# Ms4a1 – B-lymphocyte antigen CD20, Mus musculus

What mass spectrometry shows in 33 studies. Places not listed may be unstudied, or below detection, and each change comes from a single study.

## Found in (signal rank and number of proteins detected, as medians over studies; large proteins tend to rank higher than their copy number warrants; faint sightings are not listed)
- marginal zone B cells | rank 140 of 4900 (1 study)
- splenic marginal zone B cells | rank 140 of 4900 (1 study)
- spleen B cells | rank 270 of 5900 (2 studies, 220 to 320)
- activated B cells | rank 400 of 7800 (2 studies, 360 to 430)
- B cells | rank 480 of 6000 (3 studies, 390 to 1200)
- splenic red pulp macrophages | rank 590 of 6400 (1 study)
- peritoneal exudate cells | rank 520 of 4700 (1 study)
- spleen | rank 700 of 6800 (10 studies, middle half 480 to 1600)
- peritoneal mast cells | rank 1600 of 4700 (1 study)
- oocytes | rank 1500 of 3700 (1 study)
- full-grown oocytes | rank 1800 of 3200 (2 studies, 1400 to 2100)
- CD4+ T cells | rank 2900 of 7100 (2 studies, 1800 to 4000)
- pelvis | rank 2900 of 6100 (1 study)
- femur | rank 3000 of 6200 (1 study)
- forearm bone | rank 3100 of 6400 (1 study)
- blood myeloid cells | rank 3700 of 6000 (1 study)
- lung | rank 4500 of 8800 (2 studies, 3900 to 5200)
- peritoneal macrophages | rank 4000 of 6800 (1 study)
- CD8+ T cells | rank 4400 of 6600 (2 studies, 4200 to 4700)
- colon | rank 5200 of 8800 (1 study)

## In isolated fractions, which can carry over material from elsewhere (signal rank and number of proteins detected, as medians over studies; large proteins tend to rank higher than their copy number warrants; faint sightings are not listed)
- spleen, integral membranes | rank 260 of 2200 (1 study)
- cytotoxic T cells, extracellular vesicles | rank 380 of 1500 (1 study)

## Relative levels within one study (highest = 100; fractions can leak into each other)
- spleen 100, lung 2

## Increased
- primary B cells from mouse lymph nodes, activated in culture | LPS + IL-4 stimulation vs naive | 1.9-fold (n=3)
- CD19+ B cells sorted from lymph nodes of adult C57BL/6 mice | LPS and IL-4 (24 h) vs naive | 1.7-fold (n=3)
- B cells purified from lymph nodes of adult C57BL/6 mice | anti-CD40 (40 h) vs naive | 2.2-fold (n=3)
- spleen of C57BL/6J mice | 4 weeks vs 1 week of age | 4.7-fold (n=10)

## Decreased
- mouse oocytes and preimplantation embryos | 8-cell embryo vs 4-cell embryo | 1.5-fold (n=3)
- splenic CD23+ B cells from mice, purified and stimulated in vitro | TLR9 ligand added vs none, in wild-type B cells stimulated with anti-IgM and anti-CD40 | 1.5-fold (n=4)
- splenic CD23+ B cells from mice, purified and stimulated in vitro | TLR9 ligand added vs none, in Rock1 knockout B cells stimulated with anti-IgM and anti-CD40 | 1.6-fold (n=4)
- B cells purified from lymph nodes of adult C57BL/6 mice | anti-IgM + anti-CD40 + IL-4 (40 h) vs naive | 1.9-fold (n=3)
- B cells purified from lymph nodes of adult C57BL/6 mice | anti-IgM + IL-4 (40 h) vs naive | 1.7-fold (n=3)
- blastocysts from C57BL/6J female x PWK/PhJ male mice, cultured in vitro from 8-cell embryos vs full-grown oocytes of C57BL/6J female mice | blastocyst vs full-grown oocyte | quantified only in Full-grown oocyte (n=2)
- sorted CD45-intermediate B220-intermediate IgM-negative pro- and pre-B cell precursors from bone marrow of mice | leukemia with heterozygous mutant IL7R vs control pro/pre-B cells | quantified only in control pro/pre-B (n=3)
- tibial cortical bone of adult male C57BL/6JCrl mice with bone marrow removed | bispecific anti-sclerostin/DKK1 antibody vs vehicle, in control-diet mice | 3.2-fold (n=5)
- oocyte-like cells (mini-oocytes) induced in culture from mouse embryonic stem cells vs fully grown oocytes collected from ovaries of mice | 4F mini-oocytes (day 21) vs in vivo fully grown oocytes | 8.4-fold (n=3)
- oocyte-like cells (mini-oocytes) induced in culture from mouse embryonic stem cells vs fully grown oocytes collected from ovaries of mice | 8F mini-oocytes (day 21) vs in vivo fully grown oocytes | 11-fold (n=3)

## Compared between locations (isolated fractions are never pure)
- Mus musculus | sorted mast cells vs total peritoneal exudate cells | 3.1-fold lower (n=6)
- Mus musculus | thymus vs spleen | quantified only in spleen (n=3)